# 5579328 (Dolichyl-diphosphooligosaccharide--protein glycosyltransferase subunit 2) in Aedes aegypti [A0A6I8U2B5]

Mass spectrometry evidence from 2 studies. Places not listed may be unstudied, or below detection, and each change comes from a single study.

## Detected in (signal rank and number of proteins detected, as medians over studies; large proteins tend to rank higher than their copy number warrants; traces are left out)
testis (Aedes aegypti with Wolbachia pipientis)  rank 380 of 2400 (1 study)
embryo (Aedes aegypti with Wolbachia pipientis)  rank 380 of 1000 (1 study)
Aag-2 cells (Aedes aegypti with Chikungunya virus)  rank 570 of 1300 (1 study)
Aag-2 cells  rank 640 of 1400 (1 study)